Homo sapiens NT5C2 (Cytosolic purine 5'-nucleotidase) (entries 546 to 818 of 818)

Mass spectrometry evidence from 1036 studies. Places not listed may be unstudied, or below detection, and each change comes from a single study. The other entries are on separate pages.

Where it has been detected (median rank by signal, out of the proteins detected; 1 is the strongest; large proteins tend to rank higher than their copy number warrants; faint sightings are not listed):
* left atrium	no. 2800 of 5300 (1 study)
* OCI-Ly1 cells	no. 3400 of 7900 (1 study)
* temporal cortex	no. 2600 of 4800 (2 studies, 2400 to 2900)
* BT-20 cells	no. 3000 of 6000 (2 studies, 2200 to 3700)
* tonsil	no. 2700 of 5000 (1 study)
* lung endothelial cells	no. 3500 of 8500 (1 study)
* HD-MB03 cells	no. 2500 of 4300 (2 studies, 2000 to 3000)
* temporal artery	no. 2500 of 4200 (1 study)
* liver sinusoidal endothelial cells	no. 3200 of 6800 (1 study)
* SUM159PT cells	no. 3000 of 6000 (4 studies, 2800 to 3300)
* MelJuSo cells	no. 3200 of 6700 (1 study)
* dermal lymphatic endothelial cells	no. 2600 of 4600 (1 study)
* ACHN cells	no. 2300 of 3400 (1 study)
* JSQ-3 cells	no. 2200 of 3300 (1 study)
* adrenal gland	no. 3200 of 6900 (2 studies, 3100 to 3400)
* HPB-ALL cells	no. 2200 of 3200 (1 study)
* RC-K8 cells	no. 3500 of 7800 (1 study)
* pancreatic tumor epithelium	no. 2200 of 3200 (1 study)
* epidermal keratinocytes	no. 2300 of 3400 (2 studies, 1900 to 2600)
* SEM cells	no. 3500 of 8100 (1 study)
* breast	no. 3200 of 6600 (2 studies, 2400 to 4000)
* hepatocytes	no. 2600 of 4300 (2 studies, 2500 to 2700)
* Caki-2 cells	no. 2300 of 3300 (1 study)
* nasal epithelium ALI culture	no. 2600 of 4300 (1 study)
* JJN-3 cells	no. 3600 of 8400 (1 study)
* UPMM3 cells	no. 2200 of 3200 (1 study)
* bronchoalveolar lavage fluid	no. 2700 of 4600 (1 study)
* SeAx cells	no. 2300 of 3500 (1 study)
* craniopharyngioma	no. 2400 of 3600 (1 study)
* aortic endothelial cells	no. 3100 of 6100 (2 studies, 2300 to 3900)
* ovary	no. 2400 of 3600 (2 studies, 1600 to 3200)
* CA1 region of hippocampus	no. 2900 of 5300 (1 study)
* Huh7 xenograft tumor (Homo sapiens with Mus musculus)	no. 2700 of 4400 (1 study)
* Mast97 cells	no. 3700 of 8700 (1 study)
* heart	no. 2600 of 4200 (1 study)
* occipital cortex	no. 2500 of 3800 (1 study)
* HK-2 cells	no. 2700 of 4600 (2 studies, 2500 to 2900)
* pancreatic islets	no. 3100 of 5800 (2 studies, 3000 to 3200)
* liver spheroids	no. 3100 of 5900 (1 study)
* HFFF-TERT fibroblasts	no. 3300 of 6900 (2 studies, 2900 to 3800)
* KM12 cells	no. 3300 of 6700 (1 study)
* hippocampus	no. 2800 of 4800 (3 studies, 2200 to 2800)
* colorectal adenoma	no. 3200 of 6300 (2 studies, 2600 to 3800)
* renal proximal tubular epithelial cells (Homo sapiens with BK polyomavirus)	no. 3500 of 7500 (1 study)
* SK-N-BE(2) cells (Homo sapiens with Human alphaherpesvirus 3)	no. 3100 of 5600 (1 study)
* renal proximal tubular epithelial cells	no. 3600 of 7500 (1 study)
* HFFF-TERT fibroblasts (Homo sapiens with Vaccinia virus)	no. 3400 of 6900 (2 studies, 3200 to 3700)
* myotubes	no. 2900 of 4800 (1 study)
* SKOV3-IP1 cells	no. 3300 of 6300 (1 study)
* synovial membrane	no. 3400 of 7000 (1 study)
* brain endothelial cells	no. 3800 of 8500 (1 study)
* interventricular septum	no. 3000 of 5400 (1 study)
* right atrium	no. 3000 of 5300 (1 study)
* HFF cells infected with parasites (Toxoplasma gondii with Homo sapiens)	no. 2600 of 4000 (1 study)
* anterior lens capsule	no. 3100 of 5500 (1 study)
* colon goblet cells	no. 3400 of 6800 (1 study)
* memory T cells	no. 3100 of 5500 (1 study)
* naive T cells	no. 3100 of 5400 (1 study)
* dentate gyrus	no. 2900 of 4900 (1 study)
* LS174T cells	no. 2900 of 4700 (2 studies, 2200 to 3600)
* 1BR3-hTERT cells	no. 3700 of 7400 (1 study)
* lung microvascular endothelial cells	no. 2900 of 4600 (1 study)
* HLE-B3 cells	no. 2900 of 4600 (1 study)
* HMy2.C1R cells	no. 3800 of 7700 (1 study)
* KM12SM cells	no. 3500 of 6700 (1 study)
* SiHa cells (Homo sapiens with Human papillomavirus type 16)	no. 2700 of 3900 (1 study)
* KCNR cells	no. 4000 of 8700 (1 study)
* HEK293T cells (Homo sapiens with Severe acute respiratory syndrome coronavirus 2)	no. 3100 of 5200 (1 study)
* transplanted colon organoids	no. 3000 of 4700 (1 study)
* HPNE cells	no. 3100 of 4900 (1 study)
* prefrontal cortex	no. 3100 of 5100 (2 studies, 880 to 5400)
* fibroblasts (Homo sapiens with Murine respirovirus)	no. 3800 of 7300 (1 study)
* CD4+ CAR-T cells	no. 3200 of 5100 (1 study)
* astrocytes	no. 3300 of 5600 (1 study)
* exocrine pancreas parenchyma	no. 3400 of 5900 (1 study)
* coronary artery endothelial cells	no. 3100 of 4800 (1 study)
* pancreatic neuroendocrine neoplasm	no. 3800 of 7000 (1 study)
* skeletal muscle	no. 3000 of 4400 (4 studies, 1500 to 3300)
* QBI-293 cells	no. 3800 of 7000 (1 study)
* acute myeloid leukemia cells	no. 3000 of 4300 (1 study)
* SK-N-BE(2)-C cells	no. 3200 of 4700 (1 study)
* BE(2)-C cells	no. 4000 of 7400 (1 study)
* ERα-CALUX cells	no. 3200 of 4700 (1 study)
* B cells	no. 3200 of 4900 (2 studies, 2000 to 4500)
* LP-1 cells	no. 4200 of 8100 (1 study)
* jejunal enterocytes	no. 3700 of 6200 (1 study)
* OPM-2 cells	no. 4200 of 8100 (1 study)
* WM239A cells	no. 4000 of 7200 (1 study)
* pancreatic stroma	no. 3400 of 5300 (1 study)
* OV231 cells	no. 4000 of 7200 (1 study)
* astrocytes (Homo sapiens with Severe acute respiratory syndrome coronavirus 2)	no. 3500 of 5600 (1 study)
* astrocytes (Homo sapiens with Human immunodeficiency virus 1 with Severe acute respiratory syndrome coronavirus 2)	no. 3700 of 5600 (1 study)
* KBM-7 cells	no. 4300 of 7500 (1 study)
* MEG-01 cells	no. 4300 of 7300 (2 studies, 4100 to 4500)
* VL-17A cells	no. 3900 of 6100 (1 study)
* cultured breast cell line	no. 4200 of 6900 (1 study)
* HEL cells	no. 3700 of 5500 (1 study)
* fibroblasts (Homo sapiens with Human betaherpesvirus 5)	no. 4400 of 6900 (1 study)
* K029A cells	no. 4300 of 6600 (1 study)
* CD8+ CAR-T cells	no. 4300 of 6400 (1 study)
* Ewing sarcoma cells	no. 4900 of 7300 (1 study)

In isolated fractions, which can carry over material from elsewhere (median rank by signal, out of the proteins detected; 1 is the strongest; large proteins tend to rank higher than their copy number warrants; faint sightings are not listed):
* RT4 cells, amyloid fraction	no. 14 of 1300 (1 study)
* HT-1197 cells, amyloid fraction	no. 48 of 1500 (1 study)
* MCF-7 cells, extracellular vesicles	no. 310 of 2000 (1 study)
* Jurkat cells, extracellular vesicles	no. 420 of 3600 (1 study)
* C-33 A cells, cytoplasm	no. 520 of 2300 (1 study)
* fibroblasts, cytosol (Homo sapiens with Murine respirovirus)	no. 840 of 5900 (1 study)
* fibroblasts, cytosol	no. 860 of 6100 (1 study)
* pancreatic cancer cell lines, cell surface	no. 660 of 3600 (1 study)
* virions (Human betaherpesvirus 5 with Homo sapiens)	no. 640 of 2800 (1 study)
* LNCaP cells, extracellular vesicles	no. 800 of 3800 (1 study)
* PC-3 cells, extracellular vesicles	no. 1000 of 3600 (1 study)
* BEAS-2B cells, cytoplasm	no. 1100 of 3800 (1 study)
* IMR-90 cells, soluble fraction	no. 1500 of 7100 (1 study)
* HBEC34-KT cells, culture medium	no. 1300 of 5000 (1 study)
* Huh7 cells, cytoplasm	no. 1400 of 5700 (1 study)
* BLaER1 cells, chromatin	no. 1300 of 4800 (1 study)

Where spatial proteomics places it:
* cytosol	U2OS cells, HFFF2 cells, HEK293 cells, SGBS adipocytes, SGBS preadipocytes, iNeurons, iPSC-CMs, CFBE41o- cells, A549 cells
* cytoplasm	MRC-5 cells, fibroblasts

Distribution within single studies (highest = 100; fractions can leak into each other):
* pleura cancer cell lines 100, soft tissue cancer cell lines 72, kidney cancer cell lines 69, large intestine cancer cell lines 67, down to bone cancer cell lines 29
* PC-3 cells 100, RERF-LC-KJ cells 81, ABC-1 cells 29
* MCF7 cells 100, HCC1937 cells 64, HCC1954 cells 64, HCC70 cells 62, down to LCC2 cells 35
* SUM149PT cells 100, MCF7 cells 96, HCC1143 cells 92, CAL-51 cells 85, down to T47D cells 47
* Kasumi-1 cells 100, U-937 cells 84, EOL-1 cells 77, NB4 cells 75, down to MM1 cells 25
* COR-L24 cells 100, TT cells 84, KYSE-270 cells 44, SU.86.86 cells 32
* CAL-33 cells 100, Jurkat cells 71, HEK293T cells 53, SK-N-AS cells 45
* RPE1 cells 100, HCT116 cells 77, U2OS cells 46, HEK293T cells 37
* PLC/PRF/5 cells 100, Huh7 cells 44, PH5CH hepatocytes 43, HuH-1 cells 38, down to HLE cells 20
* MCF7 cells 100, A431 cells 43, NCI-H1975 cells 26, SK-MEL-2 cells 21, down to K562 cells 7
* HPAC cells 100, Panc 10.05 cells 62, PANC-1 cells 24, SW1990 cells 14, down to MIA PaCa-2 cells 11
* PLC/PRF/5 cells 100, PH5CM-LTb1 cells 47, Huh7 cells 44, PH5CH cells 43, down to HLE cells 20
* NCI-H1437 cells culture medium 100, NCI-H1975 cells culture medium 97, NCI-H23 cells culture medium 34
* CaOV3 cells 100, OVSAHO cells 75, IGROV1 cells 47, KURAMOCHI cells 42, down to ES-2 cells 28
* fractions of neural stem cells: whole 100, cytosol 99, nucleus 31
* MOLM-16 cells 100, NOMO-1 cells 80, K562 cells 42

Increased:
* PR8 wild-type influenza A virus infection vs mock, in human A549 cells: 1.5-fold (n=6)
* osteogenic induction for 14 days vs growth medium (day 0), mock control cells, in human ASC/TERT1 adipose-derived mesenchymal stem cells carrying an empty vector: 2.7-fold (n=3)
* osteogenic induction for 14 days vs growth medium (day 0), control shRNA cells, in human ASC/TERT1 adipose-derived mesenchymal stem cells carrying a control shRNA vector: 2.2-fold (n=3)
* BT-549 triple-negative breast cancer cells vs non-tumorigenic MCF-10A cells, in human BT-549 breast cancer cells vs human MCF-10A breast epithelial cells: 2.5-fold (n=9)
* SARS-CoV-2 infection (24 h) vs mock, in human Calu-3 cells: 1.5-fold (n=3)
* day 70 vs day 0 of differentiation, in human cerebral organoids derived from stem cells: 1.3-fold (n=4)
* day 120 vs day 0 of differentiation, in human cerebral organoids derived from stem cells: 1.3-fold (n=4)
* colorectal adenocarcinoma vs matched benign colonic mucosa, in colorectal adenocarcinoma tissue of colorectal cancer patients vs colonic mucosa of colorectal cancer patients: 1.8-fold (n=15)
* embryoid body differentiation vs undifferentiated stem cells, in embryoid bodies differentiated from human H9 embryonic stem cells vs human H9 embryonic stem cells: 1.6-fold (n=3)
* auxin-induced UPF1 depletion (24 h) vs DMSO, in human HCT116 cells with auxin-inducible degron-tagged UPF1: 1.6-fold (n=4)
* MG132 vs DMSO in cysteine-free medium, in human HEK293T cells: 1.7-fold (n=4)
* day 12 of hepatogenic differentiation vs day 0 undifferentiated, in human induced pluripotent stem cells undergoing hepatogenic differentiation: 5.1-fold (n=4)
* day 12 of HC3X differentiation vs day 0 undifferentiated, in human induced pluripotent stem cells undergoing hepatogenic differentiation: 4.5-fold (n=4)
* day 20 of HC3X differentiation vs day 0 undifferentiated, in human induced pluripotent stem cells undergoing hepatogenic differentiation: 2.8-fold (n=4)
* HNF4A SUMO consensus motif mutant (K365R, D367A) vs wild type, at day 9, in hepatic progenitor cells (day 9 of differentiation) derived from human embryonic stem cells: 1.6-fold (n=4)
* ionizing radiation-induced senescence vs proliferating cells, in human hTERT RPE-1 retinal pigment epithelial cells: 2.7-fold (n=4)
* replicative senescent vs proliferative, in NP-40-insoluble fraction of human IMR90 lung fibroblasts: 1.6-fold (n=4)
* serum starvation (0.01% FBS, 1 day) vs complete medium, in proliferative early-passage human IMR90 lung fibroblasts: 1.7-fold (n=3)
* Ngn2-induced neurons (18 days) vs hiPSCs, in human hiPSC-derived Ngn2-induced neurons vs human hiPSCs: 7.4-fold (n=2)
* day 8 vs day 0 of neuronal differentiation, in H9 human embryonic stem cells differentiating into induced neurons by NGN2 induction: 1.4-fold (n=2)
* day 10 vs day 0 of neuronal differentiation, in H9 human embryonic stem cells differentiating into induced neurons by NGN2 induction: 1.6-fold (n=2)
* day 12 vs day 0 of neuronal differentiation, in H9 human embryonic stem cells differentiating into induced neurons by NGN2 induction: 2-fold (n=2)
* 9 days of differentiation vs undifferentiated iPSCs, in human iPSC-derived NGN2-induced glial-free excitatory neurons (igNeurons) differentiated from iPSCs: 3.5-fold (n=3)
* day 40 neurons vs undifferentiated iPSCs, in human iPSC-derived NGN2-induced glial-free excitatory neurons (igNeurons) differentiated from iPSCs: 2.8-fold (n=3)
* day 7 of neuronal induction vs undifferentiated iPSCs, in human iPSC-derived cells carrying doxycycline-inducible NGN2, cultured feeder-free: 3-fold (n=3)
* day 14 of neuronal induction vs undifferentiated iPSCs, in human iPSC-derived cells carrying doxycycline-inducible NGN2, cultured feeder-free: 2.7-fold (n=3)
* ML792 (400 nM, 48 h) vs DMSO vehicle, in human ChiPS4 induced pluripotent stem cells: 1.8-fold (n=4)
* day 17 of differentiation vs day 0, in human induced pluripotent stem cells differentiated into keratinocytes in culture: 2.3-fold (n=5)
* day 7 of neuronal differentiation vs undifferentiated iPSCs, in human KOLF2.1J iPSCs differentiated into neurons in culture: 2-fold (n=5)
* day 10 of neuronal differentiation vs undifferentiated iPSCs, in human KOLF2.1J iPSCs differentiated into neurons in culture: 3.2-fold (n=5)
* day 14 of neuronal differentiation vs undifferentiated iPSCs, in human KOLF2.1J iPSCs differentiated into neurons in culture: 3.9-fold (n=5)
* day 21 of neuronal differentiation vs undifferentiated iPSCs, in human KOLF2.1J iPSCs differentiated into neurons in culture: 3.6-fold (n=5)
* day 28 of neuronal differentiation vs undifferentiated iPSCs, in human KOLF2.1J iPSCs differentiated into neurons in culture: 3.5-fold (n=5)
* day 5 vs day 3 of doxycycline-induced NGN3 differentiation, in human NGN3-inducible iPSC-derived neurons (NGN3m line) differentiated in culture: 1.5-fold (n=3)
* day 4 of differentiation vs day 0 iPSCs, in human Ff-I01 iPSCs differentiated into hepatocyte-like cells in 2D culture: 2.8-fold (n=2)
* day 7 of differentiation vs day 0 iPSCs, in human Ff-I01 iPSCs differentiated into hepatocyte-like cells in 2D culture: 1.5-fold (n=3)
* day 9 of differentiation vs day 0 iPSCs, in human Ff-I01 iPSCs differentiated into hepatocyte-like cells in 2D culture: 2.8-fold (n=3)
* day 11 of differentiation vs day 0 iPSCs, in human Ff-I01 iPSCs differentiated into hepatocyte-like cells in 2D culture: 2.6-fold (n=3); this study has 2 more such comparisons
* apical-out suspension culture vs Matrigel culture, both in differentiation medium for 6 days, in human jejunal enteroids derived from adult stem cells: 1.5-fold (n=4)
* chronic BRAF-inhibitor resistant vs parental, both DMSO-treated, in human K029A melanoma cells: 1.8-fold (n=3)
* day 34 vs day 22 of differentiation, in kidney organoids differentiated from human induced pluripotent stem cells: 1.5-fold (n=3)
* differentiation day 4 (96 h) vs proliferating myoblasts (day -1), in immortalized human KM155C25 skeletal muscle satellite cells: 1.4-fold (n=3)
* hepatocellular carcinoma tumor vs adjacent non-tumor tissue, in liver tissue from patients with hepatocellular carcinoma: 2.1-fold (n=124)
* 10 nM R1881 vs ethanol vehicle, in human LNCaP cells grown in charcoal-stripped serum medium: 1.5-fold (n=3)
* day 15 of differentiation vs day 0, wild type, in human LUHMES cells differentiated towards neurons in culture: 4.5-fold (n=3)
* palbociclib (7 days) vs DMSO, in serum-containing medium, in human MDA-MB-231 breast cancer cells: 2.4-fold (n=2)
* palbociclib (7 days) vs DMSO, serum-free medium for the last 24 h, in human MDA-MB-231 breast cancer cells: 2.2-fold (n=3)
* palbociclib (7 days) vs DMSO, in serum-free culture medium of human MDA-MB-231 breast cancer cells: 1.8-fold (n=3)
* MDA-MB-231 triple-negative breast cancer cells vs non-tumorigenic MCF-10A cells, in human MDA-MB-231 breast cancer cells vs human MCF-10A breast epithelial cells: 2.9-fold (n=9)
* day 10 vs day 1 of differentiation, with IGF1, in primary human myotubes differentiated in culture from skeletal muscle myoblasts in serum-free medium: 1.6-fold (n=4)
* RMC-7977 (168 h) vs DMSO, in human PANC-1 pancreatic cancer cells: 2-fold (n=3)
* pancreatic ductal adenocarcinoma vs normal, in formalin-fixed paraffin-embedded pancreas tissue from people: 1.7-fold (n=9)
* STAU1 knockdown vs control, in human RD embryonal rhabdomyosarcoma cells: 1.6-fold (n=3)
* day 3 vs day 0 of neuronal induction, 2D culture, in human ReNcell neural stem cells differentiated into neurons: 1.5-fold (n=2)
* day 8 vs day 0 of neuronal induction, 2D culture, in human ReNcell neural stem cells differentiated into neurons: 1.8-fold (n=2)
* day 18 vs day 0 of neuronal induction, 2D culture, in human ReNcell neural stem cells differentiated into neurons: 1.8-fold (n=2)
* day 8 vs day 0 of neuronal induction, 3D culture, in human ReNcell neural stem cells differentiated into neurons: 1.3-fold (n=2)
* day 18 vs day 0 of neuronal induction, 3D culture, in human ReNcell neural stem cells differentiated into neurons: 1.3-fold (n=2)
* HFrEF with right ventricular dysfunction vs non-failing donor hearts, in right ventricular myocardium of human hearts: 3.3-fold (n=10)
* palbociclib 6 days vs 2 days, in human RPE1 cells arrested in G1 with palbociclib: 1.6-fold (n=3)
* palbociclib alone (enlarged) vs palbociclib plus Torin1 for 6 days, in human RPE1 cells arrested in G1 with palbociclib: 1.5-fold (n=3)
* enlarged cells vs contact-inhibited cells, both in palbociclib for 6 days, in human RPE1 cells arrested in G1 with palbociclib: 1.8-fold (n=3)
* differentiated vs undifferentiated, wild type, in human SH-SY5Y neuroblastoma cells: 1.8-fold (n=3)
* differentiation for 10 days vs undifferentiated, wild type, in human SH-SY5Y neuroblastoma cells: 1.6-fold (n=3)
* 2 days after wounding vs 1 day after wounding, in full-thickness skin biopsies from leg wounds of healthy older adults: 1.9-fold (n=14)
* 7 days after wounding vs 1 day after wounding, in full-thickness skin biopsies from leg wounds of healthy older adults: 1.6-fold (n=14)
* leiomyosarcoma vs undifferentiated pleomorphic sarcoma, in formalin-fixed paraffin-embedded soft tissue sarcoma tumours from patients: 2.7-fold (n=10)
* periprosthetic joint infection vs non-infectious arthroplasty failure, in sonicate fluid from arthroplasty components removed at revision surgery from people: 2.4-fold (n=24)
* primary ciliary dyskinesia vs cystic fibrosis before therapy, in sputum of adults and adolescents: 1.5-fold (n=29)
* 4 days vs 0 min of differentiation, in human pluripotent stem cells differentiating into cerebral organoids: 1.3-fold (n=4)
* 8 days vs 0 min of differentiation, in human pluripotent stem cells differentiating into cerebral organoids: 1.5-fold (n=4)
* MZ1-resistant vs parental, in human SUM159 breast cancer cells: 2.7-fold (n=4)
* postoperative leakage vs no leakage, day 3 after surgery, in postoperative abdominal drain fluid from patients after pancreatic surgery: 1.6-fold (n=14)
* TNF plus cycloheximide (24 h) vs before treatment, in culture supernatant of human THP-1 cells: 1.9-fold (n=4)
* CPSF6 knockdown vs non-silencing control, both at 37 °C, in human U-2 OS osteosarcoma cells: 2-fold (n=4)
* CPSF6 knockdown vs non-silencing control, both at 32 °C, in human U-2 OS osteosarcoma cells: 1.6-fold (n=4)
* CPSF6 knockdown vs non-silencing control, both at 39 °C, in human U-2 OS osteosarcoma cells: 1.8-fold (n=4)
* prostratin vs untreated, in human U937 promonocytic cells: 1.4-fold (n=3)

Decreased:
* 22Rv1 prostate cancer cells vs benign RWPE-1 cells, both in MEM, in human 22Rv1 prostate cancer cells vs human RWPE-1 benign prostate epithelial cells: 3.2-fold (n=3)
* thalidomide-degrader-resistant vs parental, in human A1847 ovarian cancer cells: 1.9-fold (n=4)
* HIV-1 and SARS-CoV-2 co-infection vs mock, in primary human brain astrocytes cultured from healthy cortical tissue: 1.4-fold (n=3)
* adipogenic differentiation (14 days) vs undifferentiated, in human bone marrow-derived mesenchymal stromal cells expanded in culture: 2.6-fold (n=5)
* 96 h after BCR stimulation vs before stimulation, in primary chronic lymphocytic leukemia B cells from peripheral blood of patients, cultured ex vivo: 1.6-fold (n=6)
* 120 days of differentiation vs undifferentiated stem cells, in human neocortex-derived neuroepithelial stem cell cultures: 1.5-fold (n=2)
* day 2 vs day 0 of neuronal differentiation, in H9 human embryonic stem cells differentiating into induced neurons by NGN2 induction: 1.5-fold (n=2)
* iPSC 201B7 vs parental dermal fibroblasts, in human induced pluripotent stem cells 201B7 vs human dermal fibroblasts HDF1388 in culture: 3.3-fold (n=3)
* passage 0 vs day 17 of differentiation, in human induced pluripotent stem cells differentiated into keratinocytes in culture: 1.6-fold (n=5)
* day 3 vs day 0 of doxycycline-induced NGN3 differentiation, in human NGN3-inducible iPSC-derived neurons (NGN3m line) differentiated in culture: 1.5-fold (n=3)
* imatinib-resistant ImR vs parental K562, both drug-free, in human K562 chronic myeloid leukemia cells and their imatinib-resistant derivative ImR: 1.4-fold (n=4)
* miR-200c knockout vs wild type, both treated with 5 µM doxorubicin for 6 h, in human MCF7 breast cancer cells: 1.6-fold (n=3)
* co-culture with neural progenitor cells vs spheroids alone, in human MCF-7 breast cancer cells FACS-sorted from 3D spheroids: 2.1-fold (n=4)
* 5 uM brequinar (24 h) vs DMSO, in human PaTu-8902 pancreatic cancer cells: 1.5-fold (n=3)
* 500 nM brequinar (7 days) vs DMSO, in human PaTu-8902 pancreatic cancer cells: 1.7-fold (n=3)
* 500 nM brequinar (24 h) vs DMSO, in human PaTu-8988T pancreatic cancer cells: 1.4-fold (n=3)
* 5 uM brequinar (24 h) vs DMSO, in human PaTu-8988T pancreatic cancer cells: 1.3-fold (n=3)
* KSFM vs MEM culture medium in RWPE-1 cells, in human RWPE-1 benign prostate epithelial cells: 1.9-fold (n=3)
* FB23-2 (8 µM, 24 h) vs DMSO, in patient-derived SU-DIPGXIII diffuse midline glioma cells: quantified only in DMSO control (n=3)
* chronic vs acute stimulation at day 6, in in vitro stimulated primary human T cells: 2.7-fold (n=3)
* chronic vs acute stimulation at day 8, in in vitro stimulated primary human T cells: 2-fold (n=3)
* TA shRNA knockdown vs no knockdown, both with doxycycline for 9 days, in human WaGa Merkel cell carcinoma cells: quantified only in control (n=3)
* etoposide-resistant WERI-ETOR vs parental WERI-RB1, in human WERI-RB1 retinoblastoma cells: 1.6-fold (n=5)

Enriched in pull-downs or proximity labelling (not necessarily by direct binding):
* Sid bait pull-down vs resin without bait, monensin-treated cells, in Sid-bait resin pull-downs from human cultured cells: 3-fold (n=3)
* Kv1.3-TurboID fusion pull-down vs non-TurboID control pull-down, in streptavidin pull-downs of biotinylated proteins from human Jurkat T cells: quantified only in Kv1.3-TurboID (n=3)
* Flag-Tet2CD pull-down vs empty vector pull-down, in anti-FLAG pull-downs from human SW620 colon cancer cells: 2.4-fold (n=3, technical repeats)

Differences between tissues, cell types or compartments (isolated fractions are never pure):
* embryonal carcinoma cells vs foreskin fibroblasts, in Homo sapiens: 1.7-fold lower (n=3)
* blood outgrowth endothelial cells vs umbilical vein endothelial cells, both untreated, in Homo sapiens: 2.3-fold higher (n=3)
* density fraction 4 (endo-lysosomal-enriched EVs) vs fraction 1 (plasma membrane-enriched EVs), in extracellular vesicles isolated by density gradient from postmortem brain tissue of individuals with Alzheimer's disease: 1.5-fold lower (n=8)
* nucleus vs cytosol, resting cells, in Homo sapiens CD4+ T cells: 5-fold lower (n=3)
* membrane/organelle fraction vs cytosol, resting cells, in Homo sapiens CD4+ T cells: 3.6-fold lower (n=3)
* exomeres vs extracellular vesicle pellet, 2D culture, in conditioned medium of human DiFi colorectal cancer cells: 8.8-fold higher (n=3)
* supermeres vs extracellular vesicle pellet, 2D culture, in conditioned medium of human DiFi colorectal cancer cells: 5-fold higher (n=3)
* exomeres vs extracellular vesicle pellet, 3D culture, in conditioned medium of human DiFi colorectal cancer cells: 8.1-fold higher (n=3)
* embryonic stem cells vs foreskin fibroblasts, in Homo sapiens: quantified only in Fibroblasts (n=3)
* foreskin fibroblasts vs H9 embryonic stem cells, in Homo sapiens: 1.5-fold higher (n=3)
* HCT116 vs HCT15 cells, both with BSA vehicle, in Homo sapiens: 1.9-fold higher (n=6)
* nuclear fraction vs cytoplasmic fraction, in Homo sapiens HEK293F cells: 3.5-fold lower (n=4)
* microsomes vs cell lysate, in human HEK293T cells expressing cleavable epitope-tagged REEP5: 1.7-fold lower (n=3)
* HLE cells vs PH5CH hepatocytes, in Homo sapiens: 2.1-fold lower (n=3)
* neurites vs somata, wild-type ZNF804A, in Homo sapiens iPSC-derived cortical neurons: 1.8-fold higher (n=5)
* KURAMOCHI vs OVSAHO cells, in Homo sapiens: 1.8-fold lower (n=6)
* KURAMOCHI vs CAOV3 cells, in Homo sapiens: 2.2-fold lower (n=6)
* MCF-7 vs HEK293 cells, in Homo sapiens: 9.7-fold higher (n=3)
* nucleus vs whole cell input, in human neural stem cells: 3-fold lower (n=4)
* nucleus vs cytosol, in human neural stem cells: 3.2-fold lower (n=4)
* hSYN1::dTomato+ neurons vs SOX2::EGFP+ progenitors at day 60, in Homo sapiens: 1.3-fold higher (n=3)
* RKO cells vs iPSCs, in Homo sapiens: 1.6-fold lower (n=3)
* skull vs pelvis, in Homo sapiens: 1.7-fold lower (n=15)
* fibroblast-like synoviocytes vs mesenchymal stromal cells, in Homo sapiens: 1.5-fold higher (n=5)
* whole adipose tissue vs stromal vascular fraction, in Homo sapiens: 1.5-fold lower (n=7)

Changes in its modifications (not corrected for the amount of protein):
* S511 phosphorylation (P49902): 30 min anti-IgM stimulation vs unstimulated, both with DMSO solvent, in human BL-2 Burkitt lymphoma cells: 1.9-fold higher (n=2)
* S511 phosphorylation (P49902): 10% serum (10 min) vs untreated, in human cardiac myocytes (HCM) in culture: 18-fold higher (n=4)
* S511 phosphorylation (P49902): prostaglandin E2 vs untreated, in human primary CD8+ T cells: 4.5-fold higher (n=5)
* S511 phosphorylation (P49902): 10% serum (10 min) vs untreated, in human DLD-1 cells: 1.9-fold higher (n=4)
* S511 phosphorylation (P49902): 10% serum (10 min) vs untreated, in human HaCaT cells: 2-fold higher (n=4)
* S511 phosphorylation (P49902): 10% serum (10 min) vs untreated, in human MIA PaCa-2 cells: 2-fold higher (n=4)
* S511 phosphorylation (P49902): 10% serum (10 min) vs untreated, in human ML-1 cells: 1.9-fold higher (n=4)
* T510 phosphorylation (P49902): advanced heart failure vs non-failing control, in left ventricle myocardium of adult humans: 1.9-fold lower (n=8)
* Y115 phosphorylation (P49902): regorafenib, selumetinib, vemurafenib and GDC-0994 combination vs vehicle, in human SW620 colorectal carcinoma cells: 1.9-fold higher (n=2)